Clostridioides difficile CD630_24870 (PTS system, fructose-like IIB component)

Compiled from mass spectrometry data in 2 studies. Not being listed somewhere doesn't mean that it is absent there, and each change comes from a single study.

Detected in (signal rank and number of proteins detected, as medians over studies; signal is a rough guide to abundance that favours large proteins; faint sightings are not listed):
cultured cells — no. 1000 of 1900 (1 study)
cultured cells (Clostridioides difficile with Agathobacter rectalis) — no. 1200 of 1700 (1 study)

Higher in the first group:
spores vs vegetative cells [spores of Clostridioides difficile 630 vs vegetative cells of Clostridioides difficile 630 grown in culture]: 45-fold (n=3)